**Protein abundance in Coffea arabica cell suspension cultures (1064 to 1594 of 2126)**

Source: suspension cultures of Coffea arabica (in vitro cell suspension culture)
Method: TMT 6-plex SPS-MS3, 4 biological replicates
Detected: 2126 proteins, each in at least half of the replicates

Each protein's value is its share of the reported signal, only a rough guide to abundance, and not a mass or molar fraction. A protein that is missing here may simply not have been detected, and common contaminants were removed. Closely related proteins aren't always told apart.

rank	id	protein	organism	share (ppm)
1064	CDP00432	Probable inactive purple acid phosphatase 1		210
1065	CDP17899	Chorismate mutase 2		210
1066	CDP04959			210
1067	CDP06955	Peptidyl-prolyl cis-trans isomerase CYP71		210
1068	CDP07735	DNA damage-repair/toleration protein DRT100		210
1069	CDP04583			210
1070	CDP00757			210
1071	CDP16371			210
1072	CDO99845			210
1073	CDP17111			200
1074	CDP02238	Granule-bound starch synthase 2, chloroplastic/amyloplastic		200
1075	CDO99603	Ran-binding protein M homolog		200
1076	CDP04187	Biotin carboxyl carrier protein of acetyl-CoA carboxylase, chloroplastic		200
1077	CDP15378	1,4-alpha-glucan-branching enzyme 1, chloroplastic/amyloplastic		200
1078	CDP10579	MD-2-related lipid-recognition protein ROSY1		200
1079	SAM3	S-adenosylmethionine synthase 3	Petunia hybrida	200
1080	CDP06619	Actin-58		200
1081	CDP16024	7-deoxyloganetic acid glucosyltransferase		200
1082	CDP19122			200
1083	CDP00372	Vesicle transport v-SNARE 12		200
1084	CDP18351			200
1085	CDP00291	Alpha-amylase 3, chloroplastic		200
1086	CDP06846			200
1087	CDP03973	Adrenodoxin-like protein 1, mitochondrial		200
1088	CDO97620	Coatomer subunit delta		200
1089	PFP-ALPHA	Pyrophosphate--fructose 6-phosphate 1-phosphotransferase subunit alpha	Solanum tuberosum	200
1090	rps3	Small ribosomal subunit protein uS3c	Coffea arabica	200
1091	CDP06954	60S acidic ribosomal protein P2B		200
1092	CDP02789	Ultraviolet-B receptor UVR8		200
1093	CDP08119	2-alkenal reductase (NADP(+)-dependent)		200
1094	CDP22269			200
1095	At5g65350	Histone H3-like 5	Arabidopsis thaliana	200
1096	CDP04687	Magnesium-chelatase subunit ChlI, chloroplastic		200
1097	CDP14280	DEAD-box ATP-dependent RNA helicase 37		200
1098	CDP12877	Probable phosphoribosylformylglycinamidine synthase, chloroplastic/mitochondrial		200
1099	CDP11505			200
1100	CDP09881	SNARE-interacting protein KEULE		200
1101	CDP11071	60S ribosomal protein L6-3		200
1102	CDP07540			200
1103	CDP02570	Subtilisin-like protease SBT1.7		200
1104	CDP11376	Translation initiation factor IF-2, chloroplastic		200
1105	CDP14556	Glycerate dehydrogenase		200
1106	CDO97352			200
1107	CDP15176	Aspartic proteinase oryzasin-1		200
1108	CDP18482			200
1109	CDP03557			200
1110	CDO98351			190
1111	CDP18113	Probable glutathione peroxidase 2		190
1112	CDP04941	Protein EXPORTIN 1A		190
1113	CDP09730	Alcohol dehydrogenase-like 7		190
1114	CDO97336			190
1115	CDP07270			190
1116	CDP01568	Nicotinamidase 1		190
1117	CDP04471			190
1118	CDO97058	Glucan endo-1,3-beta-D-glucosidase		190
1119	CDP06352			190
1120	CDO97753	O-fucosyltransferase 29		190
1121	CDP05842			190
1122	CDP09007			190
1123	CDP01115			190
1124	CDP13602	Porphobilinogen deaminase, chloroplastic		190
1125	CDO99475			190
1126	CDP17972			190
1127	CDP08765			190
1128	CDP17582	Transportin-1		190
1129	CDP00142	Uncharacterized protein At2g39795, mitochondrial		190
1130	CDO97086	Dynein assembly factor with WDR repeat domains 1		190
1131	CDP13653	Proteasome activator subunit 4		190
1132	CDO99746			190
1133	CDP08886			190
1134	CDP10541			190
1135	CDP13880			190
1136	CDP08979			190
1137	CDP08445	Ubiquitin		190
1138	CDP14238	Tropinone reductase homolog At2g29150		190
1139	CDO96958			190
1140	CDO98316			190
1141	CDP17955	Metacaspase-4		190
1142	CDO98878			190
1143	CDP04938	D-xylose-proton symporter-like 2		190
1144	CDP02399	Protein CROWDED NUCLEI 1		190
1145	CDP16734	Aspartokinase 1, chloroplastic		190
1146	CDP03573			190
1147	CDP16534	Probable DNA gyrase subunit A, chloroplastic/mitochondrial		190
1148	CDP19154	Pyruvate dehydrogenase E1 component subunit beta-3, chloroplastic		190
1149	CDP05070	Protein BOBBER 1		190
1150	CDP02981	NADPH--cytochrome P450 reductase		190
1151	CDP13926	Uroporphyrinogen decarboxylase 2, chloroplastic		190
1152	CDP01418			190
1153	CDP13960	Biotin carboxyl carrier protein of acetyl-CoA carboxylase 2, chloroplastic		180
1154	CDP20628	Protein EXORDIUM-like 2		180
1155	CDP17811	DExH-box ATP-dependent RNA helicase DExH12		180
1156	CDP14414			180
1157	CDP17360	Serine carboxypeptidase-like 18		180
1158	CDO97418	14-3-3-like protein B		180
1159	CDP13608	Peptidyl-prolyl cis-trans isomerase CYP59		180
1160	CDP14244	YTH domain-containing protein ECT2		180
1161	CDP03046	3-oxoacyl-[acyl-carrier-protein] synthase II, chloroplastic		180
1162	CDP05267			180
1163	CDP13326			180
1164	HSP70-7	Heat shock 70 kDa protein 7, chloroplastic	Arabidopsis thaliana	180
1165	CDP12209	Plant UBX domain-containing protein 10		180
1166	CDO97775			180
1167	CDP11096	Callose synthase 9		180
1168	CDP09776			180
1169	CDO97637			180
1170	CDP04159	Phosphoglycolate phosphatase 1A, chloroplastic		180
1171	CDP14990	Mitochondrial import inner membrane translocase subunit TIM8		180
1172	CDP13772	Syntaxin-52		180
1173	P34783	Glyceraldehyde-3-phosphate dehydrogenase	Atriplex nummularia	180
1174	CDP08858	(+)-neomenthol dehydrogenase		180
1175	CDP02102	Universal stress protein A-like protein		180
1176	MPP	Mitochondrial-processing peptidase subunit alpha	Solanum tuberosum	180
1177	CDP03767			180
1178	CDP00088			180
1179	CDP08917	Histone deacetylase complex subunit SAP18		180
1180	CDO97386	Beta-ureidopropionase		180
1181	CDP03794	Nuclear transport factor 2		180
1182	CDP17353	Serine/threonine-protein phosphatase PP2A-4 catalytic subunit		180
1183	CDP12780			180
1184	CDP07352			180
1185	CDP10426			180
1186	CDP11711	26S proteasome non-ATPase regulatory subunit 13 homolog A		180
1187	PGIC1	Glucose-6-phosphate isomerase, cytosolic 1	Clarkia xantiana	180
1188	CDP15862	Uncharacterized protein At4g28440		180
1189	CDP08359	GTP-binding protein YPTM2		180
1190	CDP17235	Importin subunit alpha-2		180
1191	CDP00799	Kirola		180
1192	CDP01147	Uncharacterized oxidoreductase At4g09670		180
1193	CDO97329	Probable pectin methylesterase CGR2		180
1194	CDP12216			180
1195	CDP06309	3-oxoacyl-[acyl-carrier-protein] synthase I, chloroplastic		180
1196	CDP15624	Beta-xylosidase/alpha-L-arabinofuranosidase 2		180
1197	CDP03021	Villin-4		170
1198	MTHFR2	Methylenetetrahydrofolate reductase (NADH) 2	Arabidopsis thaliana	170
1199	CAC2	Biotin carboxylase, chloroplastic	Arabidopsis thaliana	170
1200	CDP10698	Germin-like protein subfamily 1 member 14		170
1201	CDP05045			170
1202	CDP18238	Universal stress protein PHOS34		170
1203	CDP06146	Subtilisin-like protease SBT5.3		170
1204	CDP04189	Aspartic proteinase 36		170
1205	CDP17114			170
1206	CDP03042	Peroxiredoxin Q, chloroplastic		170
1207	CDP16502	Putative late blight resistance protein homolog R1A-10		170
1208	CDP16210			170
1209	CDO99259	Plastid-lipid-associated protein 6, chloroplastic		170
1210	CDO96950	Triosephosphate isomerase, chloroplastic		170
1211	CDP00781	Non-functional target of rapamycin complex subunit LST8-2		170
1212	CDP00164	Uncharacterized protein At4g28440		170
1213	CDP15943	Phospholipase A1-II 3		170
1214	CDP16938	Inosine-5'-monophosphate dehydrogenase		170
1215	CDO99974			170
1216	CDO98513	Calcium-dependent protein kinase 22		170
1217	CDO97969	Hexokinase-1		170
1218	CDP04455	Plastid-lipid-associated protein, chloroplastic		170
1219	CDP10282	Probable aldo-keto reductase 2		170
1220	CDP17670			170
1221	CDP05978	Sodium/calcium exchanger NCL1		170
1222	CDP08884	Probable cinnamyl alcohol dehydrogenase 1		170
1223	CDO97901	Heterogeneous nuclear ribonucleoprotein 1		170
1224	CDP00650			170
1225	CDP02716	Pyridoxal kinase		170
1226	CDP07926	3-isopropylmalate dehydrogenase 2, chloroplastic		170
1227	CDP15410			170
1228	CDP08620	Pyruvate dehydrogenase E1 component subunit alpha-3, chloroplastic		170
1229	CDP01683	Glutamate decarboxylase		170
1230	RPL10	Large ribosomal subunit protein uL16	Vitis riparia	170
1231	CDP13017	3-O-acetylpapaveroxine carboxylesterase CXE1		170
1232	CDP09290	RNA-binding protein Y14A		170
1233	CDP16758	Acetyl-coenzyme A synthetase, chloroplastic/glyoxysomal		160
1234	CDP03530			160
1235	CDP03832	Chaperonin CPN60-2, mitochondrial		160
1236	CDO99300	Disease resistance RPP8-like protein 3		160
1237	CDP09361	Phenylalanine--tRNA ligase alpha subunit, cytoplasmic		160
1238	CDP00451	Probable 6-phosphogluconolactonase 3, chloroplastic		160
1239	CDP15949	Aspartate aminotransferase, mitochondrial		160
1240	CDP14214	L-galactono-1,4-lactone dehydrogenase, mitochondrial		160
1241	PME2	Pectinesterase 2	Arabidopsis thaliana	160
1242	CDP13766	Acyl-CoA--sterol O-acyltransferase 1		160
1243	CDP06731	DnaJ protein P58IPK homolog B		160
1244	CDP09238	Cinnamoyl-CoA reductase 1		160
1245	CDP03565	NPL4-like protein 2		160
1246	CDP09482			160
1247	CDP18705			160
1248	CDP20599	Probable prolyl 4-hydroxylase 6		160
1249	CDP07952	protein SLOW GREEN 1, chloroplastic		160
1250	CDP14501			160
1251	CDP21347			160
1252	CDP01092	Protein PHOSPHATE-INDUCED 1		160
1253	CDP01913	Peptidyl-prolyl cis-trans isomerase Pin1		160
1254	CDP11359	Aspartyl protease family protein At5g10770		160
1255	CDP13014			160
1256	CDP04238	Probable inactive UDP-arabinopyranose mutase 2		160
1257	CDP06485	LIMR family protein At5g01460		160
1258	CDP14822	Probable protein phosphatase 2C 10		160
1259	CDO99943	Cytosolic sulfotransferase 6		160
1260	CDP16739	Alpha-mannosidase At3g26720		160
1261	CDP15911	Protein trichome birefringence-like 39		160
1262	CDO97748			160
1263	CDP12035	Probable aquaporin PIP1-2		160
1264	NAD7	NADH dehydrogenase [ubiquinone] iron-sulfur protein 2	Arabidopsis thaliana	160
1265	DRG2	Developmentally-regulated G-protein 2	Arabidopsis thaliana	160
1266	CDO97658			160
1267	CDP21311	Triacylglycerol lipase OBL1		160
1268	CDO97599	Uncharacterized protein At5g49945		160
1269	CDO99609	Putative secretory carrier-associated membrane protein 1		160
1270	CDP13029	Probable ADP-ribosylation factor GTPase-activating protein AGD9		160
1271	CDP18539	Plastid lipid-associated protein 3, chloroplastic		160
1272	CDP05010	Probable 6-phosphogluconolactonase 4, chloroplastic		160
1273	CDO98567	E3 ubiquitin-protein ligase RING1		160
1274	CDP11531	DNA repair RAD52-like protein 1, mitochondrial		160
1275	CDP15881	Prohibitin-1, mitochondrial		160
1276	CDP03214	Vacuolar protein sorting-associated protein 32 homolog 1		160
1277	CDO97797			150
1278	CDP03636			150
1279	CDP21422	Probable pectinesterase/pectinesterase inhibitor 7		150
1280	CDP07321	L-ascorbate oxidase homolog		150
1281	CDO97623	Phosphoribosylamine--glycine ligase, chloroplastic		150
1282	CDP07788	Carotenoid 9,10(9',10')-cleavage dioxygenase 1		150
1283	CDP07217			150
1284	CDP06090	Tyrosine--tRNA ligase 1, cytoplasmic		150
1285	CDP18216	Thioredoxin O1, mitochondrial		150
1286	CDP12309			150
1287	CDP09055	Outer envelope pore protein 16, chloroplastic		150
1288	CDP03297			150
1289	CDO99144			150
1290	CDO99987	Cell division cycle 5-like protein		150
1291	CDP06388	Protein FATTY ACID EXPORT 3, chloroplastic		150
1292	MAGO2	Protein mago nashi homolog 2	Oryza sativa	150
1293	CDP07394	Tubulin beta-1 chain		150
1294	CDP01855			150
1295	CDP02600			150
1296	CDP06826			150
1297	CDP00008	Serine/arginine-rich splicing factor RS2Z33		150
1298	CDP02434			150
1299	VHA-d2	V-type proton ATPase subunit d2	Arabidopsis thaliana	150
1300	CDP13752	Protein SRC2		150
1301	CDP19662	Adenylylsulfatase HINT1		150
1302	CDP09869			150
1303	CDP19642			150
1304	CDP16017			150
1305	CDP08539			150
1306	CDP01980	Proteasome subunit beta type-1		150
1307	CDP06133	Transmembrane 9 superfamily member 12		150
1308	CDP17035	Protein translocase subunit SecA, chloroplastic		150
1309	CDP15722	V-type proton ATPase subunit C		150
1310	CDP04181	Probable membrane-associated 30 kDa protein, chloroplastic		150
1311	CDP13790	Glucan endo-1,3-beta-glucosidase 13		150
1312	CDP07689	Zinc finger CCCH domain-containing protein 14		150
1313	CDP08624	Heterogeneous nuclear ribonucleoprotein Q		150
1314	CDP01868	3-dehydroquinate synthase, chloroplastic		150
1315	CDP20377	Mitogen-activated protein kinase 3		150
1316	CDO96764	Histidinol-phosphate aminotransferase, chloroplastic		150
1317	CDP02278			150
1318	CDP11110	Probable ribose-5-phosphate isomerase 3, chloroplastic		150
1319	CDP05266	Probable fructokinase-6, chloroplastic		150
1320	CDP09355			150
1321	CDP11617			150
1322	CDP04396	Calcium-dependent protein kinase 19		140
1323	CDP17037	Protoporphyrinogen oxidase, chloroplastic		140
1324	CDP06144	Ras-related protein RABB1c		140
1325	P54778	26S proteasome regulatory subunit 6B homolog	Solanum tuberosum	140
1326	O82013	17.3 kDa class II heat shock protein	Solanum peruvianum	140
1327	CDP17809	Probable carboxylesterase 8		140
1328	CDP03458			140
1329	CDO99244			140
1330	NAD9	NADH dehydrogenase [ubiquinone] iron-sulfur protein 3	Beta trigyna	140
1331	CDP09135	Tubulin beta-8 chain		140
1332	CDP20710	PTI1-like tyrosine-protein kinase 3		140
1333	ENO1	Enolase 1, chloroplastic	Arabidopsis thaliana	140
1334	CDP20257	Thioredoxin X, chloroplastic		140
1335	CDO98376	Actin-interacting protein 1-2		140
1336	CDP12050			140
1337	CDP19307	Phenylacetaldehyde reductase		140
1338	CDP01584	UDP-glycosyltransferase 91A1		140
1339	CDP10132	Enoyl-[acyl-carrier-protein] reductase		140
1340	CDP01315			140
1341	CDP10072	1-acyl-sn-glycerol-3-phosphate acyltransferase 2		140
1342	CDP20082	Phosphoribosylformylglycinamidine cyclo-ligase, chloroplastic		140
1343	CDP05633			140
1344	CDP00182	Serine/arginine-rich splicing factor RSZ21		140
1345	AVPL2	Pyrophosphate-energized membrane proton pump 3	Arabidopsis thaliana	140
1346	CDO99907			140
1347	CDO96745			140
1348	P37829	Fructokinase	Solanum tuberosum	140
1349	CDP07233			140
1350	CDP11022			140
1351	CDP08637	Cytochrome b5		140
1352	CDO98786	Calmodulin-binding transcription activator 5		140
1353	CDP10287	Probable aldo-keto reductase 2		140
1354	CDP12402			140
1355	CDP21074			140
1356	CDP11011			140
1357	GRF1	14-3-3-like protein GF14-6	Zea mays	140
1358	CDP09579	Enoyl-CoA delta isomerase 3		140
1359	CDP00647	Chaperone protein dnaJ 15		140
1360	RABD2B	Ras-related protein RABD2b	Arabidopsis thaliana	140
1361	CDP02710	Protease Do-like 7		140
1362	CDP18573	Glucosidase 2 subunit beta		130
1363	CDP12690	Rhodanese-like domain-containing protein 11, chloroplastic		130
1364	CDP04034	Probable LRR receptor-like serine/threonine-protein kinase At1g06840		130
1365	CDP03630	RAN GTPase-activating protein 2		130
1366	CDP10022			130
1367	CDP21760	Deaminated glutathione amidase, chloroplastic/cytosolic		130
1368	CDP16255			130
1369	CDP05833	Probable NAD(P)H dehydrogenase (quinone) FQR1-like 1		130
1370	CDP06032	Gamma-glutamyl hydrolase 2		130
1371	CDP09137	Cytosolic enolase 3		130
1372	CDO98005			130
1373	CDP07588	Allene oxide synthase 1, chloroplastic		130
1374	CDP07923			130
1375	CDP11230	Phosphatase IMPL1, chloroplastic		130
1376	CDO99391			130
1377	YMF19	Putative ATP synthase protein YMF19	Helianthus annuus	130
1378	CDP10202			130
1379	CDP05088	Polypyrimidine tract-binding protein homolog 2		130
1380	CDP18962			130
1381	CDO97093	Protein TIC 62, chloroplastic		130
1382	CDO97025	Diaminopimelate decarboxylase 1, chloroplastic		130
1383	CDP01161			130
1384	CDP04705			130
1385	CDP19957	Probable pectate lyase 22		130
1386	CDP10753			130
1387	CDO98271			130
1388	CDP12041	Puromycin-sensitive aminopeptidase		130
1389	CDP04128			130
1390	CDP02926	Diacylglycerol kinase 4		130
1391	CDP18652			130
1392	CDO97478			130
1393	CDP14657	Kirola		130
1394	CDP18159			130
1395	CDP18359	Indole-3-acetic acid-amido synthetase GH3.17		130
1396	CDP19123			130
1397	CDP13483			130
1398	CDP17305			130
1399	CDP07300			130
1400	CDP10310			130
1401	CDP01601	Probable mannitol dehydrogenase		130
1402	CDP04680	Ent-kaur-16-ene synthase, chloroplastic		130
1403	CDP08237			130
1404	CDO97413			130
1405	CDP01999	Phenylcoumaran benzylic ether reductase PT1		130
1406	clpP	ATP-dependent Clp protease proteolytic subunit	Coffea arabica	130
1407	CDP15577	Succinate dehydrogenase subunit 6, mitochondrial		130
1408	CDO97575			130
1409	CDP12459			130
1410	CDP21497	Anthocyanidin 3-O-glucoside 5-O-glucosyltransferase 1		130
1411	CDP15270	Probable pectinesterase/pectinesterase inhibitor 40		130
1412	DDB1A	DNA damage-binding protein 1a	Arabidopsis thaliana	130
1413	CDP01044	DNA oxidative demethylase ALKBH2		130
1414	CDP10762	Cyprosin		130
1415	GAPC1	Glyceraldehyde-3-phosphate dehydrogenase GAPC1, cytosolic	Arabidopsis thaliana	130
1416	CDP08863			120
1417	CDO98179			120
1418	CDP07452	Probable cysteine protease RD19C		120
1419	CDP09158	Beta-D-xylosidase 1		120
1420	CDP09194	Pyridoxal 5'-phosphate synthase subunit PDX1.3		120
1421	CDP11674	Uncharacterized protein At1g32220, chloroplastic		120
1422	CDP11536			120
1423	CDO99039	Linoleate 9S-lipoxygenase 5		120
1424	CDP06176			120
1425	CDP01433	Acyl-coenzyme A oxidase 2, peroxisomal		120
1426	CDP03612	Probable aspartic proteinase GIP2		120
1427	CDP04953	60S ribosomal protein L13-2		120
1428	CDP01112	Isoamylase 3, chloroplastic		120
1429	CDP00457	Probable UDP-arabinopyranose mutase 2		120
1430	CDP21564	Aquaporin PIP2-7		120
1431	CDO97915	Transmembrane 9 superfamily member 7		120
1432	CDP03485	Probable hydroxyacylglutathione hydrolase 2, chloroplastic		120
1433	CDP17872	Probable cytosolic oligopeptidase A		120
1434	CDP14006	60S ribosomal protein L35a-3		120
1435	CDP09138			120
1436	CDP09237	Gamma-interferon-responsive lysosomal thiol protein		120
1437	AHA8	ATPase 8, plasma membrane-type	Arabidopsis thaliana	120
1438	CDP00865			120
1439	CDP03681	2-methyl-6-phytyl-1,4-hydroquinone methyltransferase, chloroplastic		120
1440	CDP20822	Kunitz trypsin inhibitor 5		120
1441	CDP02823	Outer envelope pore protein 24A, chloroplastic		120
1442	CDO97972	Clavaminate synthase-like protein At3g21360		120
1443	CDP12299			120
1444	CDP04065	Peroxidase 4		120
1445	ATPB	ATP synthase subunit beta, mitochondrial	Daucus carota	120
1446	CDO99938			120
1447	CDP06746	Synaptotagmin-5		120
1448	CDO97861			120
1449	CDO99026	2-hydroxyisoflavanone dehydratase		120
1450	CDP02958	Calmodulin-binding protein 60 C		120
1451	PRO1	Profilin-1	Ricinus communis	120
1452	CDP15100			120
1453	CDP10363	UDP-glycosyltransferase 92A1		110
1454	CDO98365	HMG-Y-related protein A		110
1455	CDP05074			110
1456	MCCA	Methylcrotonoyl-CoA carboxylase subunit alpha, mitochondrial	Glycine max	110
1457	CDO98142	Embryo-specific protein ATS3A		110
1458	CDP17087	DnaJ protein ERDJ3B		110
1459	CDP16968	DEAD-box ATP-dependent RNA helicase 35		110
1460	CDP05316	21 kDa protein		110
1461	CDP18161			110
1462	CDO97128			110
1463	CDP09742	Serine/threonine-protein kinase BSK7		110
1464	CDP03962			110
1465	CDP02257	Uncharacterized protein At5g39570		110
1466	CDP12706	Quinolinate synthase, chloroplastic		110
1467	CDP03574	Probable histone H2AXa		110
1468	CDO99004	ATP-dependent (S)-NAD(P)H-hydrate dehydratase		110
1469	CDP08676	Dynamin-related protein 5A		110
1470	CDP13572			110
1471	CDP10177			110
1472	CDP03602	Probable glutathione peroxidase 4		110
1473	CDP20502	60S ribosomal protein L32-1		110
1474	CDP21826			110
1475	CDP08853	Bifunctional protein FolD 4, chloroplastic		110
1476	CDP10535	Probable beta-D-xylosidase 2		110
1477	CDO99583	Proline iminopeptidase		110
1478	CDO97932	Serine/threonine protein phosphatase 2A 55 kDa regulatory subunit B beta isoform		110
1479	AOX2	Ubiquinol oxidase 2, mitochondrial	Arabidopsis thaliana	110
1480	CDO98864			110
1481	CDP01950			110
1482	CDP11987	Ras-related protein RABC1		110
1483	CDO99002	Stem-specific protein TSJT1		110
1484	CDP06651	Ras-related protein RAB1BV		110
1485	GAPC	Glyceraldehyde-3-phosphate dehydrogenase, cytosolic	Ranunculus acris	110
1486	CDP18868			110
1487	CDP05641	Photosystem I reaction center subunit psaK, chloroplastic		110
1488	CDP07038	ADP-ribosylation factor-like protein 8c		110
1489	CDP11942	UDP-sugar pyrophosphorylase		110
1490	CDP21255			110
1491	CDO98839	Probable acylpyruvase FAHD1, mitochondrial		110
1492	CDP15441			110
1493	CDP15947	Peroxidase 4		110
1494	CDP13003	AP-1 complex subunit mu-2		110
1495	PAC1	Proteasome subunit alpha type-4	Spinacia oleracea	110
1496	CDO98752			110
1497	CDO99537			110
1498	CDP20730	Protein ASPARTIC PROTEASE IN GUARD CELL 1		110
1499	CDP17074	Vacuolar protein sorting-associated protein 51 homolog		110
1500	CDO98140			110
1501	CDP15416			110
1502	CDP02648			110
1503	GAD	Glutamate decarboxylase	Petunia hybrida	110
1504	CDP09978			110
1505	CDO98334	Probable 3-hydroxyisobutyrate dehydrogenase-like 1, mitochondrial		110
1506	CDP20490	Eukaryotic translation initiation factor 2 subunit beta		110
1507	CDP10979	Protein transport protein Sec24-like At4g32640		110
1508	CDO98449	Protein CASP		110
1509	CDP02332	COP9 signalosome complex subunit 7		110
1510	CDP02123			110
1511	CDP19840	Trans-resveratrol di-O-methyltransferase		110
1512	AIP1	DEAD-box ATP-dependent RNA helicase 56	Oryza sativa	110
1513	CDP08560			110
1514	CDP15561	DnaJ protein homolog ANJ1		110
1515	CDP01438	PLAT domain-containing protein 1		110
1516	CDO98880	Probable alanine--tRNA ligase, chloroplastic/mitochondrial		110
1517	CDP17032	ABC transporter B family member 14		110
1518	CDP07714	Thioredoxin-like protein Clot		110
1519	CDP12787			110
1520	CDP03213	IAA-amino acid hydrolase ILR1-like 1		110
1521	CDP14176	Protein FATTY ACID EXPORT 1, chloroplastic		110
1522	CDP09177	Pleckstrin homology domain-containing protein 1		110
1523	CDO96855	Probable complex I intermediate-associated protein 30		110
1524	CDP03970			110
1525	CDP11603			110
1526	CDP10249	Nucleoid-associated protein At2g24020, chloroplastic		110
1527	CDP05422			100
1528	CDP05352	Splicing factor-like protein 1		100
1529	CDP03270	Golgin candidate 1		100
1530	CDP09136	Neutral ceramidase 1		100
1531	CDO99119	ATP sulfurylase 4, chloroplastic		100
1532	CDP05663	CSC1-like protein ERD4		100
1533	CDP04980	Nascent polypeptide-associated complex subunit alpha-like protein 2		100
1534	CDP13409	Exocyst complex component SEC10b		100
1535	CDO99219			100
1536	CDO97731			100
1537	ATPA	ATP synthase subunit alpha, mitochondrial	Nicotiana plumbaginifolia	100
1538	CDP11129			100
1539	CDO97106			100
1540	CDP00558	Protein CROWDED NUCLEI 4		100
1541	CDP04801	Cytochrome b-c1 complex subunit 7		100
1542	CDP18459	Glycerophosphodiester phosphodiesterase GDPD6		100
1543	CDP09100	D-xylose-proton symporter-like 3, chloroplastic		100
1544	CDP05076	Glutamate synthase		100
1545	CDP20925	UDP-sugar pyrophosphorylase 1		100
1546	CDP14325	YTH domain-containing protein ECT2		100
1547	psbB	Photosystem II CP47 reaction center protein	Ranunculus macranthus	100
1548	CDP19933			100
1549	CDP19155	Outer envelope pore protein 37, chloroplastic		100
1550	CDP11965	TOM1-like protein 3		100
1551	CDP10449			100
1552	CDO97747			100
1553	CDP07753			100
1554	CDP01938	Cytochrome P450 84A4		99
1555	PAF1	Proteasome subunit alpha type-1	Oryza sativa	99
1556	CDP05848	Vesicle-associated protein 4-1		99
1557	CDO97275	Vacuolar-sorting receptor 3		99
1558	CDP13862	Superoxide dismutase		99
1559	CDO99817			98
1560	CDP12606	Alpha-glucosidase		98
1561	CDP07142	Probable acyl-CoA dehydrogenase IBR3		98
1562	CDP15439	Probable small nuclear ribonucleoprotein G		98
1563	CDP06648	Probable histone H2B.1		98
1564	CDP02004			97
1565	CDP18001	Phosphoribosylformylglycinamidine cyclo-ligase, chloroplastic		97
1566	CDP06216	AIG2-like protein D		97
1567	CDO99201			97
1568	Q43299	Phosphoenolpyruvate carboxylase	Amaranthus hypochondriacus	97
1569	CDO97809	17.4 kDa class III heat shock protein		97
1570	CDP14621	Eukaryotic translation initiation factor 3 subunit H		97
1571	CDP05207	Transmembrane ascorbate ferrireductase 1		97
1572	CDP13667	SufE-like protein 1, chloroplastic/mitochondrial		97
1573	CDP09954	Small heat shock protein, chloroplastic		97
1574	CDP19374	Ribulose-phosphate 3-epimerase, chloroplastic		96
1575	CDO99735			96
1576	CDO98754			96
1577	CDP17532	Regulator of nonsense transcripts 1 homolog		96
1578	CDP01639	Probable inactive receptor kinase RLK902		96
1579	CDP09064	Expansin-A6		96
1580	CDP16637	Very-long-chain 3-oxoacyl-CoA reductase 1		96
1581	CDO98244	Heat shock 70 kDa protein 4		96
1582	CDP07745			96
1583	CDP11254	Adenylylsulfatase HINT1		95
1584	CDP00000			95
1585	CDP04404			95
1586	CDP12403			95
1587	CDP15034	Nucleoside diphosphate kinase 2, chloroplastic		95
1588	COMT	Caffeic acid 3-O-methyltransferase	Coffea arabica	95
1589	CDO97271			95
1590	CDP06058	Trifunctional UDP-glucose 4,6-dehydratase/UDP-4-keto-6-deoxy-D-glucose 3,5-epimerase/UDP-4-keto-L-rhamnose-reductase RHM1		95
1591	CDP05293			94
1592	CDP13709			94
1593	CDP11605	Caffeoylshikimate esterase		94
1594	CDP01541	ATP-dependent 6-phosphofructokinase 5, chloroplastic		93